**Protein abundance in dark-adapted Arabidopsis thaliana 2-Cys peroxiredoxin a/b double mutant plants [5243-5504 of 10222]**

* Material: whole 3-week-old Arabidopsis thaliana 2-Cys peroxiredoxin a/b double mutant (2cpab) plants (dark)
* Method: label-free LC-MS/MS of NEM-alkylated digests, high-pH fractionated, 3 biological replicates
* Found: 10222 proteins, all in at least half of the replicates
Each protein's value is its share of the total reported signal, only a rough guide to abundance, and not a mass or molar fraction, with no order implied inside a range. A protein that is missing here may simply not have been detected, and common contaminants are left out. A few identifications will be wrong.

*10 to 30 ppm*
DNA-directed RNA polymerase family protein (AAC42); Adenylate kinase isoenzyme 6 homolog (AAK6); ABC transporter B family member 29, chloroplastic (ABCB29); ABC-2 and Plant PDR ABC-type transporter family protein (ABCG42); ATPase 6, plasma membrane-type (AHA6); E3 ubiquitin-protein ligase AIP2 (AIP2); DNA-(apurinic or apyrimidinic site) endonuclease (APE1L); F20D23.9 protein (ARABIDOPSIS); 1-aminocyclopropane-1-carboxylate oxidase homolog 6 (At1g04350); Ankyrin repeat family protein (At1g04780); Uncharacterized protein At1g09290 (AT1G09290); At1g09520/F14J9_18 (At1g09520); Uncharacterized protein (At1g13360); Alpha/beta hydrolase family protein (At1g15060); MATE efflux family protein (At1g15180); At1g15730/F7H2_7 (At1g15730); Regulator of chromosome condensation (RCC1) family protein (At1g19880); At1g22630/F12K8_2 (At1g22630); Probable inactive receptor kinase At1g27190 (At1g27190); At1g28510/F3M18_5 (At1g28510); Transducin/WD40 repeat-like superfamily protein (At1g29320); AT1G31870 protein (At1g31870).
Electron carrier/iron ion-binding protein (At1g32730); Endoplasmic reticulum vesicle transporter protein (At1g36050); Patched family protein (At1g42470); ECA1 gametogenesis related family protein (At1g44191); C3HC zinc finger-like protein (At1g48950); At1g56700 (At1g56700); DNAJ heat shock N-terminal domain-containing protein (At1g65280); Arginine--tRNA ligase, cytoplasmic (At1g66530); MICOS complex subunit, putative (DUF543) (At1g72165/T9N14_2); Uncharacterized membrane protein At1g75140 (At1g75140); Alpha/beta-Hydrolases superfamily protein (At2g03140); Iron-sulfur cluster biosynthesis family protein (At2g16710); Expressed protein (At2g21440); S-adenosyl-L-methionine-dependent methyltransferases superfamily protein (At2g22400); At2g27090 (At2g27090); Expressed protein (At2g27280); LRR repeats and ubiquitin-like domain-containing protein At2g30105 (At2g30105); Galactose oxidase/kelch repeat superfamily protein (At2g36360); Duplicated homeodomain-like superfamily protein (AT2G38090); Mitochondrial ATP synthase D chain-related protein (At2g38580); Nucleotide-diphospho-sugar transferases superfamily protein (At2g39630); Uncharacterized conserved protein (UCP030365) (At2g40630).
Zinc finger CCCH domain-containing protein 30 (At2g41900); Protein transport protein Sec61 subunit beta (At2g45070); Threonylcarbamoyl-AMP synthase (At3g01920); glucan endo-1,3-beta-D-glucosidase (AT3G04010); Tafazzin family protein (At3g05510); P-loop containing nucleoside triphosphate hydrolases superfamily protein (At3g16840); ARM repeat superfamily protein (At3g17340); Zinc finger CCCH domain-containing protein 38 (At3g18640); ADP-ribosyl cyclase/cyclic ADP-ribose hydrolase (At3g44670); RmlC-type cupin (At3g56820); S-adenosyl-L-methionine-dependent methyltransferases superfamily protein (At3g62000); Serine/threonine-protein phosphatase 2A activator (At4g08960); NAD(P)-binding Rossmann-fold superfamily protein (At4g09750); At4g10100 (At4g10110); NAD(P)-binding Rossmann-fold superfamily protein (At4g11410); Uncharacterized protein At4g14100 (At4g14100); AT4g23680/F9D16_150 (At4g23680); Uncharacterized protein At4g26450 (At4g26450); KH domain-containing protein At4g26480 (At4g26480); Pentatricopeptide repeat-containing protein At4g26680, mitochondrial (At4g26680); 26S proteasome regulatory particle chain RPT6-like protein (At4g27680); Uncharacterized GPI-anchored protein At4g28100 (At4g28100).
Coatomer subunit beta-2 (At4g31490); S-adenosyl-L-methionine-dependent methyltransferases superfamily protein (At4g40000); 2-Cys peroxiredoxin BAS1-like, chloroplastic (At5g06290); Glutamine-rich protein (At5g17510); Alpha/beta-Hydrolases superfamily protein (AT5G19050); AT5g20600/F7C8_190 (At5g20600); AT5g08500/MAH20_6 (At5g23575); Calcium-binding EF hand family protein (At5g28830); Alcohol dehydrogenase-like 7 (At5g42250); GDSL esterase/lipase At5g45670 (At5g45670); GDSL esterase/lipase At5g62930 (At5g62930); E3 ubiquitin-protein ligase ATL6 (ATL6); Protein kinase superfamily protein (ATMAP4K); non-specific serine/threonine protein kinase (ATMRK1); ATP synthase subunit a-1 (ATP6-1); At3g24315 (ATSEC20); Chaperone DnaJ-domain superfamily protein (AUXILIN-LIKE2); Branched-chain-amino-acid aminotransferase 5, chloroplastic (BCAT5); Bet1-like SNARE 1-2 (BET12); Beta-adaptin-like protein C (BETAC-AD); Bifunctional dethiobiotin synthetase/7,8-diamino-pelargonic acid aminotransferase, mitochondrial (BIO3-BIO1); At2g40070 (BPP1).
Serine/threonine-protein kinase BSK2 (BSK2); TATA-binding protein-associated factor BTAF1 (BTAF1); Probable cinnamyl alcohol dehydrogenase 1 (CAD1); Callose synthase 3 (CALS3); CBS domain-containing protein CBSCBSPB5 (CBSCBSPB5); CBS domain-containing protein CBSX6 (CBSX6); Cytidine deaminase 6 (CDA6); Chitin elicitor receptor kinase 1 (CERK1); Cellulose synthase A catalytic subunit 3 [UDP-forming] (CESA3); Clathrin heavy chain 2 (CHC2); Class V chitinase (ChiC); Protein CHROMATIN REMODELING 24 (CHR24); Cytochrome c oxidase subunit 6a, mitochondrial (COX6A); GDSL esterase/lipase CPRD49 (CPRD49); Kinase family with ARM repeat domain-containing protein (CTEXP); Cullin-4 (CUL4); Transmembrane emp24 domain-containing protein p24delta4 (CYB); Putative cyclin-B3-1 (CYCB3-1); Peptidyl-prolyl cis-trans isomerase CYP21-1 (CYP21-1); Peptidyl-prolyl cis-trans isomerase CYP21-3, mitochondrial (CYP21-3); Peptidyl-prolyl cis-trans isomerase CYP71 (CYP71); Cytochrome P450, family 71, subfamily B, polypeptide 26 (CYP71B26).
Cytochrome P450 71B7 (CYP71B7); Cytochrome P450, family 89, subfamily A, polypeptide 5 (CYP89A5); Diacylglycerol kinase 3 (DGK3); Deoxyhypusine synthase (DHS); Pentatricopeptide repeat (PPR) superfamily protein (DL3140C); At4g14650 (DL3365C); D-lactate dehydrogenase [cytochrome], mitochondrial (DLD); Pentatricopeptide repeat-containing protein At1g19720 (DYW7); E2F transcription factor-like E2FF (E2FF); Chromatin remodeling protein EBS (EBS); Evolutionarily conserved C-terminal region 1 (ECT1); At1g31410 (ENF2); Eukaryotic peptide chain release factor subunit 1-1 (ERF1-1); Exocyst subunit Exo70 family protein (EXO70H7); Alpha/beta-Hydrolases superfamily protein (F1P2.140); AT4g38690/F20M13_250 (F20M13.250); soluble epoxide hydrolase (F24M12.40); At3g44190 (F26G5_140); AT3g61540/F2A19_140 (F2A19.140); AT3g52230/F4F15_340 (F4F15.340); F9L1.6 (F9L1.6); Oleoyl-acyl carrier protein thioesterase 1, chloroplastic (FATA).
Fimbrin-1 (FIM1); Folylpolyglutamate synthase (FPGS1); Folylpolyglutamate synthase (FPGS3); FRIGIDA-like protein 5 (FRL5); Glucose-6-phosphate 1-dehydrogenase 2, chloroplastic (G6PD2); Probable galacturonosyltransferase 10 (GAUT10); Hexosyltransferase (GAUT7); Probable tRNA N6-adenosine threonylcarbamoyltransferase, mitochondrial (GCP1); Glycerol-3-phosphate dehydrogenase [NAD(+)] 2, chloroplastic (GLY1); GCN5-related N-acetyltransferase 5, chloroplastic (GNAT5); Homeobox protein 22 (HB22); Translation elongation factor EF1A/initiation factor IF2gamma family protein (HBS1); High chlorophyll fluorescent 107 (HCF107); At5g08720 (HCF145); Histone deacetylase 5 (HDA5); Homogentisate 1,2-dioxygenase (HGO); Heavy metal-associated isoprenylated plant protein 5 (HIPP05); HMG-Y-related protein A (HMGA); 4-hydroxyphenylpyruvate dioxygenase (HPD); Histone H2A (HTA12); Protein INVOLVED IN DE NOVO 2 (IDN2); IAA-amino acid hydrolase ILR1 (ILR1).
Probable serine/threonine protein kinase IRE (IRE); Isoamylase 2, chloroplastic (ISA2); Protein KTI12 homolog (KTI12); Katanin p80 WD40 repeat-containing subunit B1 homolog KTN80.4 (KTN80.4); Chlorophyll a-b binding protein 2, chloroplastic (LHCB1.1); Homeodomain-like superfamily protein (LHY); Nuclear matrix constituent protein-like protein (LINC2); Protein LPA2 (LPA2); Leucine-rich repeat protein 1 (LRR1); Transcriptional corepressor LEUNIG (LUG); E3 ubiquitin-protein ligase listerin (MCK7.28); DNA replication licensing factor MCM6 (MCM6); At5g55210 (MCO15.16); BRISC and BRCA1-A complex member 2 (MDH9.17); Mediator of RNA polymerase II transcription subunit (MED23); Mediator of RNA polymerase II transcription subunit 4 (MED4); Nucleolar protein gar2-like protein (MHK10.4); At5g63040 (MJH22.10); Molybdopterin synthase catalytic subunit (MOCS2); Serine/threonine-protein kinase MPS1 (MPS1); DUF3794 domain-containing protein (MQM1.23); Cytochrome b (MT-CYB).
HXXXD-type acyl-transferase family protein (MXM12.10); Myosin 2 (MYA2); NADP-dependent malic enzyme 4, chloroplastic (NADP-ME4); L-ornithine N5-acetyltransferase NATA1 (NATA1); NAD(P)H-quinone oxidoreductase subunit 1, chloroplastic (ndhA); Nudix hydrolase 23, chloroplastic (NUDT23); NADP-dependent alkenal double bond reductase P2 (P2); Purple acid phosphatase 17 (PAP17); Patellin-6 (PATL6); Cysteine and histidine-rich domain-containing protein RAR1 (PBS2); Plant cysteine oxidase 3 (PCO3); Pyridoxal 5'-phosphate synthase-like subunit PDX1.2 (PDX12); ATP-dependent 6-phosphofructokinase 1 (PFK1); Phosphatidylinositol 4-kinase beta 2 (PI4KB2); Probable pectinesterase/pectinesterase inhibitor 12 (PME12); Protein PLASTID MOVEMENT IMPAIRED 1-RELATED 1 (PMIR1); Pre-mRNA-processing protein 40C (PRP40C); U-box domain-containing protein 21 (PUB21); Pumilio 5 (PUM5); Dihydropyrimidinase (PYD2); PYRIMIDINE 4 (PYD4); Quinolinate synthase, chloroplastic (QS).
Sulfhydryl oxidase (QSOX2); Probable pectin methyltransferase QUA2 (QUA2); Ras-related protein RABA1g (RABA1G); Ras-related protein RABD2a (RABD2A); Ras-related protein RABG3e (RABG3E); Regulatory-associated protein of TOR 1 (RAPTOR1); RHOMBOID-like protein 15 (RBL15); Polyadenylate-binding protein RBP47C (RBP47C); Receptor-like serine/threonine-protein kinase (RDA2); DEAD-box ATP-dependent RNA helicase 12 (RH12); DEAD-box ATP-dependent RNA helicase 24 (RH24); DEAD-box ATP-dependent RNA helicase 30 (RH30); Monofunctional riboflavin biosynthesis protein RIBA 2, chloroplastic (RIBA2); Receptor-like protein 53 (RLP53); Acyl-CoA N-acyltransferase with RING/FYVE/PHD-type zinc finger protein (ROS4); Large ribosomal subunit protein uL15y (RPL27AB); Large ribosomal subunit protein P1w (RPP1A); Serine/threonine-protein kinase RUNKEL (RUK); Stearoyl-[acyl-carrier-protein] 9-desaturase 1, chloroplastic (S-ACP-DES1); 1,4-alpha-glucan-branching enzyme 3, chloroplastic/amyloplastic (SBE3); Subtilisin-like protease SBT1.1 (SBTI1.1); Sister-chromatid cohesion protein 3 (SCC3).
Serine carboxypeptidase-like 27 (SCPL27); Sirohydrochlorin ferrochelatase B (SIRB); Probable serine/threonine-protein kinase SIS8 (SIS8); Sorting nexin 2B (SNX2B); Solanesyl diphosphate synthase 3, chloroplastic/mitochondrial (SPS3); FACT complex subunit SPT16 (SPT16); SPX domain-containing protein 2 (SPX2); SERINE-ARGININE PROTEIN 30 (SR30); Serine/threonine-protein kinase STN8, chloroplastic (STN8); At3g03590 (SWIB4); P-loop containing nucleoside triphosphate hydrolases superfamily protein (SYD); Heme binding protein (T12C14_70); Metal-dependent protein hydrolase (T1G12.2); Cysteine/Histidine-rich C1 domain family protein (T6H20.160); PP2A regulatory subunit TAP46 (TAP46); Tryptophan aminotransferase-related protein 2 (TAR2); Protein TRIGALACTOSYLDIACYLGLYCEROL 5, chloroplastic (TGD5); THO complex subunit 6 (THO6); Eukaryotic translation initiation factor 3 subunit B (TIF3B1); Mitochondrial import receptor subunit TOM5 homolog (TOM5); Two pore calcium channel protein 1 (TPC1); Tetratricopeptide repeat (TPR)-like superfamily protein (TPR5).
Terpenoid synthase superfamily protein (TPS30); Tetratricopeptide repeat (TPR)-like superfamily protein (TRAPPC8); Trafficking protein particle complex II-specific subunit 130 homolog (TRS130); Uric acid degradation bifunctional protein TTL (TTL); Inorganic pyrophosphatase TTM1 (TTM1); Triphosphate tunnel metalloenzyme 3 (TTM3); ubiquitinyl hydrolase 1 (UBP13); Oligouridylate-binding protein 1B (UBP1B); Probable uridine nucleosidase 2 (URH2); Varicose-related protein (VCR); Vacuolar protein sorting-associated protein 35B (VPS35B); SNF7 family protein (VPS602); Protein WEAK CHLOROPLAST MOVEMENT UNDER BLUE LIGHT-like 3 (WEL3); WPP domain-interacting tail-anchored protein 1 (WIT1); Xylogalacturonan beta-1,3-xylosyltransferase (XGD1); DNA-repair protein XRCC1 (XRCC1); Probable xyloglucan endotransglucosylase/hydrolase protein 23 (XTH23); Beta-1,2-xylosyltransferase (XYLT); Polynucleotide 3'-phosphatase ZDP (ZDP); Zinc-finger homeodomain protein 4 (ZHD4).